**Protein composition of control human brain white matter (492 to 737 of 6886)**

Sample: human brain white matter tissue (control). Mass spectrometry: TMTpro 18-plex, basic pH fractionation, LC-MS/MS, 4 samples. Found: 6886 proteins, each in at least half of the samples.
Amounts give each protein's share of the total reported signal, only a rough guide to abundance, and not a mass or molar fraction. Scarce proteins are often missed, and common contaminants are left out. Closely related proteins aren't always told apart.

rank	symbol	accession	name	share (%)
492	IDH3G	P51553	Isocitrate dehydrogenase [NAD] subunit gamma, mitochondrial	0.042
493	ATP6V0D1	F5GYQ1	V-type proton ATPase subunit	0.042
494	SLC3A2	F5GZS6	4F2 cell-surface antigen heavy chain	0.042
495	FLNB	O75369	Filamin-B	0.042
496	PREP	P48147	Prolyl endopeptidase	0.041
497	KIF5B	P33176	Kinesin-1 heavy chain	0.041
498	PREPL	Q4J6C6	Prolyl endopeptidase-like	0.041
499	GRIA2	P42262	Glutamate receptor 2	0.041
500	KIF1A	A0A3B3IU40	Kinesin-like protein KIF1A	0.041
501	TALDO1	P37837	Transaldolase	0.041
502	AP3D1	O14617	AP-3 complex subunit delta-1	0.041
503	YARS1	P54577	Tyrosine--tRNA ligase, cytoplasmic	0.041
504	IDH3B	O43837	Isocitrate dehydrogenase [NAD] subunit beta, mitochondrial	0.041
505	SYP	P08247	Synaptophysin	0.041
506	HNRNPM	P52272	Heterogeneous nuclear ribonucleoprotein M	0.041
507	ARPC2	O15144	Actin-related protein 2/3 complex subunit 2	0.041
508	FTH1	P02794	Ferritin heavy chain	0.041
509	SYN3	O14994	Synapsin-3	0.041
510	PTPN11	Q06124	Tyrosine-protein phosphatase non-receptor type 11	0.041
511	ARHGEF2	V9GYM8	Guanine nucleotide exchange factor H1	0.04
512	DSTN	P60981	Destrin	0.04
513	UGP2	Q16851	UTP--glucose-1-phosphate uridylyltransferase	0.04
514	ATP5F1C	P36542	ATP synthase F(1) complex subunit gamma, mitochondrial	0.04
515	PGD	P52209	6-phosphogluconate dehydrogenase, decarboxylating	0.04
516	USP9X	Q93008	Ubiquitin carboxyl-terminal hydrolase 9X	0.04
517	STXBP5	Q5T5C0	Syntaxin-binding protein 5	0.04
518	GATD3B	A0A0B4J2D5	Glutamine amidotransferase-like class 1 domain-containing protein 3B, mitochondrial	0.04
519	CNTNAP2	Q9UHC6	Contactin-associated protein-like 2	0.04
520	SCN2A	Q99250	Sodium channel protein type 2 subunit alpha	0.04
521	HYOU1	Q9Y4L1	Hypoxia up-regulated protein 1	0.04
522	RAB5B	P61020	Ras-related protein Rab-5B	0.04
523	RAB6A	P20340	Ras-related protein Rab-6A	0.04
524	PITPNA	Q00169	Phosphatidylinositol transfer protein alpha isoform	0.04
525	LLGL1	Q15334	Lethal(2) giant larvae protein homolog 1	0.04
526	RAB14	P61106	Ras-related protein Rab-14	0.04
527	SLC12A2	P55011	Solute carrier family 12 member 2	0.04
528	RAP1A	P62834	Ras-related protein Rap-1A	0.04
529	RTCB	Q9Y3I0	RNA-splicing ligase RtcB homolog	0.04
530	IARS2	Q9NSE4	Isoleucine--tRNA ligase, mitochondrial	0.04
531	HAPLN1	P10915	Hyaluronan and proteoglycan link protein 1	0.04
532	OPCML	Q14982	Opioid-binding protein/cell adhesion molecule	0.04
533	HPRT1	P00492	Hypoxanthine-guanine phosphoribosyltransferase	0.04
534	LRP1	Q07954	Prolow-density lipoprotein receptor-related protein 1	0.04
535	AGRN	O00468	Agrin	0.039
536	CUL3	Q13618	Cullin-3	0.039
537	NRXN1	A0A1D5RMU6	Neurexin-1-beta	0.039
538	PRDX3	P30048	Thioredoxin-dependent peroxide reductase, mitochondrial	0.039
539	HNRNPC	G3V4C1	Heterogeneous nuclear ribonucleoproteins C1/C2	0.039
540	CP	P00450	Ceruloplasmin	0.039
541	VAMP2	J3QRU4	Synaptobrevin-2	0.039
542	EPHX1	P07099	Epoxide hydrolase 1	0.039
543	THY1	E9PNQ8	Thy-1 antigen	0.039
544	MADD	Q8WXG6	MAP kinase-activating death domain protein	0.039
545	PGM2L1	Q6PCE3	Glucose 1,6-bisphosphate synthase	0.039
546	SDHB	P21912	Succinate dehydrogenase [ubiquinone] iron-sulfur subunit, mitochondrial	0.039
547	SCRN1	Q12765	Secernin-1	0.039
548	PTPRD	P23468	Receptor-type tyrosine-protein phosphatase delta	0.039
549	DNAJC6	O75061	Auxilin	0.039
550	SLC25A5	P05141	ADP/ATP translocase 2	0.039
551	PLCL1	Q15111	Inactive phospholipase C-like protein 1	0.039
552	NDUFV2	E7EPT4	NADH dehydrogenase [ubiquinone] flavoprotein 2, mitochondrial	0.039
553	SPTB	P11277	Spectrin beta chain, erythrocytic	0.039
554	PLS3	A0A0A0MSQ0	Plastin-3	0.038
555	PIP4K2A	P48426	Phosphatidylinositol 5-phosphate 4-kinase type-2 alpha	0.038
556	LAMC1	P11047	Laminin subunit gamma-1	0.038
557	CAB39	Q9Y376	Calcium-binding protein 39	0.038
558	HNRNPD	H0Y8G5	Heterogeneous nuclear ribonucleoprotein D0	0.038
559	PEA15	Q15121	Astrocytic phosphoprotein PEA-15	0.038
560	RAB21	Q9UL25	Ras-related protein Rab-21	0.038
561	C4A	A0A140TA32	C4a anaphylatoxin	0.038
562	C1QBP	Q07021	Complement component 1 Q subcomponent-binding protein, mitochondrial	0.038
563	DNM2	P50570	Dynamin-2	0.038
564	CISD1	Q9NZ45	CDGSH iron-sulfur domain-containing protein 1	0.038
565	PPP2CA	P67775	Serine/threonine-protein phosphatase 2A catalytic subunit alpha isoform	0.038
566	ANXA5	P08758	Annexin A5	0.038
567	CLIP2	Q9UDT6	CAP-Gly domain-containing linker protein 2	0.038
568	EHD3	Q9NZN3	EH domain-containing protein 3	0.038
569	RAB7A	P51149	Ras-related protein Rab-7a	0.038
570	CACNA2D1	P54289	Voltage-dependent calcium channel subunit alpha-2/delta-1	0.038
571	MARCKS	P29966	Myristoylated alanine-rich C-kinase substrate	0.038
572	CAMKV	Q8NCB2	CaM kinase-like vesicle-associated protein	0.038
573	GLO1	Q04760	Lactoylglutathione lyase	0.038
574	CYB5R3	P00387	NADH-cytochrome b5 reductase 3	0.038
575	CDK5	Q00535	Cyclin-dependent kinase 5	0.038
576	LONP1	K7EKE6	Lon protease homolog, mitochondrial	0.038
577	ST13	P50502	Hsc70-interacting protein	0.038
578	KIF5C	A0A7I2V492	Kinesin heavy chain isoform 5C	0.038
579	P4HB	P07237	Protein disulfide-isomerase	0.037
580	PSMD11	O00231	26S proteasome non-ATPase regulatory subunit 11	0.037
581	GRIA3	P42263	Glutamate receptor 3	0.037
582	EEF1G	P26641	Elongation factor 1-gamma	0.037
583	UBA6	A0AVT1	Ubiquitin-like modifier-activating enzyme 6	0.037
584	CASK	O14936	Peripheral plasma membrane protein CASK	0.037
585	EEF1A2	Q05639	Elongation factor 1-alpha 2	0.037
586	ATP5PD	O75947	ATP synthase peripheral stalk subunit d, mitochondrial	0.037
587	CTNND2	E7EPC8	Catenin delta-2	0.037
588	SV2A	Q7L0J3	Synaptic vesicle glycoprotein 2A	0.036
589	DECR1	Q16698	2,4-dienoyl-CoA reductase [(3E)-enoyl-CoA-producing], mitochondrial	0.036
590	CAMK2D	E9PF82	Calcium/calmodulin-dependent protein kinase	0.036
591	ANKFY1	Q9P2R3	Rabankyrin-5	0.036
592	ECH1	Q13011	Delta(3,5)-Delta(2,4)-dienoyl-CoA isomerase, mitochondrial	0.036
593	PTK2B	Q14289	Protein-tyrosine kinase 2-beta	0.036
594	TPT1	Q5W0H4	Translationally-controlled tumor protein	0.036
595	MT-CO2	P00403	Cytochrome c oxidase subunit 2	0.036
596	EIF5A	P63241	Eukaryotic translation initiation factor 5A-1	0.036
597	RPS3	P23396	Small ribosomal subunit protein uS3	0.036
598	LARS1	A0A6I8PIV1	Leucyl-tRNA synthetase	0.036
599	ATP2B1	P20020	Plasma membrane calcium-transporting ATPase 1	0.036
600	COPA	P53621	Coatomer subunit alpha	0.036
601	USP7	Q93009	Ubiquitin carboxyl-terminal hydrolase 7	0.036
602	PARP1	P09874	Poly [ADP-ribose] polymerase 1	0.036
603	CADM2	Q8N3J6	Cell adhesion molecule 2	0.036
604	SACS	Q9NZJ4	Sacsin	0.036
605	NIPSNAP1	Q9BPW8	Protein NipSnap homolog 1	0.036
606	ARFGEF3	Q5TH69	Brefeldin A-inhibited guanine nucleotide-exchange protein 3	0.036
607	SLC17A7	Q9P2U7	Vesicular glutamate transporter 1	0.036
608	TPP1	O14773	Tripeptidyl-peptidase 1	0.035
609	GNAS	Q5JWF2	Guanine nucleotide-binding protein G(s) subunit alpha isoforms XLas	0.035
610	MATR3	A0A0R4J2E8	Matrin-3	0.035
611	PPP1R7	Q15435	Protein phosphatase 1 regulatory subunit 7	0.035
612	HDHD2	Q9H0R4	Haloacid dehalogenase-like hydrolase domain-containing protein 2	0.035
613	PSMC3	P17980	26S proteasome regulatory subunit 6A	0.035
614	DBI	B8ZWD1	Acyl-CoA-binding protein	0.035
615	FARP1	Q9Y4F1	FERM, ARHGEF and pleckstrin domain-containing protein 1	0.035
616	AP3B2	A0A5F9UJV3	AP-3 complex subunit beta	0.035
617	KRAS	P01116	GTPase KRas	0.035
618	ME3	Q16798	NADP-dependent malic enzyme, mitochondrial	0.035
619	PPP1CB	P62140	Serine/threonine-protein phosphatase PP1-beta catalytic subunit	0.035
620	MAP2K4	P45985	Dual specificity mitogen-activated protein kinase kinase 4	0.035
621	TJP2	Q9UDY2	Tight junction protein 2	0.035
622	XPO1	O14980	Exportin-1	0.035
623	ACTN2	P35609	Alpha-actinin-2	0.035
624	PSMA4	P25789	Proteasome subunit alpha type-4	0.035
625	NDUFAB1	O14561	Acyl carrier protein, mitochondrial	0.034
626	COX5B	P10606	Cytochrome c oxidase subunit 5B, mitochondrial	0.034
627	GNB2	P62879	Guanine nucleotide-binding protein G(I)/G(S)/G(T) subunit beta-2	0.034
628	COTL1	Q14019	Coactosin-like protein	0.034
629	STK39	Q9UEW8	STE20/SPS1-related proline-alanine-rich protein kinase	0.034
630	KIF2A	A0A6Q8PG37	Kinesin-like protein	0.034
631	PRKCE	Q02156	Protein kinase C epsilon type	0.034
632	SRCIN1	Q9C0H9	SRC kinase signaling inhibitor 1	0.034
633	BAIAP2	Q9UQB8	BAR/IMD domain-containing adapter protein 2	0.034
634	ASAH1	A0A1B0GW68	Ceramidase	0.034
635	PPP5C	H0YDU8	Serine/threonine-protein phosphatase	0.034
636	PRPF8	Q6P2Q9	Pre-mRNA-processing-splicing factor 8	0.034
637	HNRNPUL2	Q1KMD3	Heterogeneous nuclear ribonucleoprotein U-like protein 2	0.034
638	GNB5	O14775	Guanine nucleotide-binding protein subunit beta-5	0.034
639	GPM6B	B7Z613	Neuronal membrane glycoprotein M6-b	0.034
640	XPO7	Q9UIA9	Exportin-7	0.034
641	ATP5MF	P56134	ATP synthase F(0) complex subunit f, mitochondrial	0.034
642	APOA1	P02647	Apolipoprotein A-I	0.034
643	OLA1	Q9NTK5	Obg-like ATPase 1	0.034
644	SAMM50	Q9Y512	Sorting and assembly machinery component 50 homolog	0.033
645	NCAM2	H9KV31	Neural cell adhesion molecule 2	0.033
646	TPM4	P67936	Tropomyosin alpha-4 chain	0.033
647	HIP1R	O75146	Huntingtin-interacting protein 1-related protein	0.033
648	TPPP3	Q9BW30	Tubulin polymerization-promoting protein family member 3	0.033
649	PCYOX1	Q9UHG3	Prenylcysteine oxidase 1	0.033
650	ABR	Q12979	Active breakpoint cluster region-related protein	0.033
651	PRKAR2A	P13861	cAMP-dependent protein kinase type II-alpha regulatory subunit	0.033
652	RALA	P11233	Ras-related protein Ral-A	0.033
653	MTOR	P42345	Serine/threonine-protein kinase mTOR	0.033
654	SRI	P30626	Sorcin	0.033
655	TPP2	P29144	Tripeptidyl-peptidase 2	0.033
656	USP14	P54578	Ubiquitin carboxyl-terminal hydrolase 14	0.033
657	G6PD	P11413	Glucose-6-phosphate 1-dehydrogenase	0.033
658	ABHD10	Q9NUJ1	Palmitoyl-protein thioesterase ABHD10, mitochondrial	0.033
659	ACSL3	O95573	Fatty acid CoA ligase Acsl3	0.033
660	KHSRP	Q92945	Far upstream element-binding protein 2	0.033
661	AP1G1	O43747	AP-1 complex subunit gamma-1	0.033
662	CLASP1	Q7Z460	CLIP-associating protein 1	0.033
663	PCCB	P05166	Propionyl-CoA carboxylase beta chain, mitochondrial	0.033
664	NF1	P21359	Neurofibromin	0.032
665	MAPRE1	Q15691	Microtubule-associated protein RP/EB family member 1	0.032
666	IPO7	O95373	Importin-7	0.032
667	BCAS1	H0Y542	Breast carcinoma-amplified sequence 1	0.032
668	KBTBD11	O94819	Kelch repeat and BTB domain-containing protein 11	0.032
669	UBE2O	Q9C0C9	(E3-independent) E2 ubiquitin-conjugating enzyme	0.032
670	DYNC1LI1	Q9Y6G9	Cytoplasmic dynein 1 light intermediate chain 1	0.032
671	NBEA	Q5T321	Neurobeachin	0.032
672	HMGB1	Q5T7C4	High mobility group protein B1	0.032
673	BRSK2	Q8IWQ3	Serine/threonine-protein kinase BRSK2	0.032
674	ATP5PF	P18859	ATP synthase peripheral stalk subunit F6, mitochondrial	0.032
675	RAB18	Q9NP72	Ras-related protein Rab-18	0.032
676	GIT1	Q9Y2X7	ARF GTPase-activating protein GIT1	0.032
677	DPP10	Q8N608	Inactive dipeptidyl peptidase 10	0.032
678	MYH14	Q7Z406	Myosin-14	0.032
679	DLG2	E9PN83	Disks large homolog 2	0.032
680	EPS15L1	Q9UBC2	Epidermal growth factor receptor substrate 15-like 1	0.032
681	H3-3A	P84243	Histone H3.3	0.032
682	IGHG2	P01859	Immunoglobulin heavy constant gamma 2	0.032
683	NEGR1	Q7Z3B1	Neuronal growth regulator 1	0.032
684	GRIPAP1	Q4V328	GRIP1-associated protein 1	0.032
685	CNRIP1	Q96F85	CB1 cannabinoid receptor-interacting protein 1	0.032
686	ASRGL1	Q7L266	Isoaspartyl peptidase/L-asparaginase	0.032
687	APOB	P04114	Apolipoprotein B-100	0.032
688	WARS1	P23381	Tryptophan--tRNA ligase, cytoplasmic	0.032
689	NCL	P19338	Nucleolin	0.032
690	GLOD4	Q9HC38	Glyoxalase domain-containing protein 4	0.032
691	ATP1B2	P14415	Sodium/potassium-transporting ATPase subunit beta-2	0.032
692	NDUFB10	O96000	NADH dehydrogenase [ubiquinone] 1 beta subcomplex subunit 10	0.031
693	PRXL2A	Q9BRX8	Peroxiredoxin-like 2A	0.031
694	GPD1	P21695	Glycerol-3-phosphate dehydrogenase [NAD(+)], cytoplasmic	0.031
695	ARFGEF2	Q9Y6D5	Brefeldin A-inhibited guanine nucleotide-exchange protein 2	0.031
696	AP3M2	P53677	AP-3 complex subunit mu-2	0.031
697	PDIA4	P13667	Protein disulfide-isomerase A4	0.031
698	ARL8B	Q9NVJ2	ADP-ribosylation factor-like protein 8B	0.031
699	ETFB	P38117	Electron transfer flavoprotein subunit beta	0.031
700	DDX17	A0A5H1ZRQ2	RNA helicase	0.031
701	PSMD2	Q13200	26S proteasome non-ATPase regulatory subunit 2	0.031
702	PHB1	P35232	Prohibitin 1	0.031
703	AK5	Q9Y6K8	Adenylate kinase isoenzyme 5	0.031
704	NDUFA12	Q9UI09	NADH dehydrogenase [ubiquinone] 1 alpha subcomplex subunit 12	0.031
705	PRKAR1A	P10644	cAMP-dependent protein kinase type I-alpha regulatory subunit	0.031
706	SHTN1	A0MZ66	Shootin-1	0.031
707	DYNC1I1	O14576	Cytoplasmic dynein 1 intermediate chain 1	0.031
708	SV2B	Q7L1I2	Synaptic vesicle glycoprotein 2B	0.031
709	NDUFA6	A0A2Y9D025	Complex I-B14	0.031
710	ANXA7	P20073	Annexin A7	0.031
711	TBCD	J3KR97	Tubulin-specific chaperone D	0.031
712	DOCK9	A0A0A0MSY4	Dedicator of cytokinesis protein 9	0.031
713	GET3	O43681	ATPase GET3	0.031
714	CLTB	P09497	Clathrin light chain B	0.031
715	YWHAH	Q04917	14-3-3 protein eta	0.031
716	VPS13A	Q96RL7	Intermembrane lipid transfer protein VPS13A	0.031
717	EXOC5	O00471	Exocyst complex component 5	0.031
718	NDUFB9	Q9Y6M9	NADH dehydrogenase [ubiquinone] 1 beta subcomplex subunit 9	0.031
719	RPS4X	P62701	Small ribosomal subunit protein eS4, X isoform	0.031
720	NPTN	Q9Y639	Neuroplastin	0.03
721	HEPACAM	Q14CZ8	Hepatic and glial cell adhesion molecule	0.03
722	RANBP2	P49792	E3 SUMO-protein ligase RanBP2	0.03
723	H1-0	P07305	Histone H1.0	0.03
724	MPI	P34949	Mannose-6-phosphate isomerase	0.03
725	MAPRE2	Q15555	Microtubule-associated protein RP/EB family member 2	0.03
726	FN1	P02751	Fibronectin	0.03
727	APP	P05067	Amyloid-beta precursor protein	0.03
728	RAB35	Q15286	Ras-related protein Rab-35	0.03
729	ATP9A	O75110	Probable phospholipid-transporting ATPase IIA	0.03
730	FABP5	Q01469	Fatty acid-binding protein 5	0.03
731	MPP2	A0A0D9SFF8	MAGUK p55 subfamily member 2	0.03
732	ABLIM1	A0A3B3IS55	Actin-binding LIM protein 1	0.03
733	SARS1	Q5T5C7	Seryl-tRNA synthetase	0.03
734	OSBPL1A	Q9BXW6	Oxysterol-binding protein-related protein 1	0.03
735	EIF3A	Q14152	Eukaryotic translation initiation factor 3 subunit A	0.03
736	TUBB4B	P68371	Tubulin beta-4B chain	0.03
737	SLC8A2	Q9UPR5	Sodium/calcium exchanger 2	0.03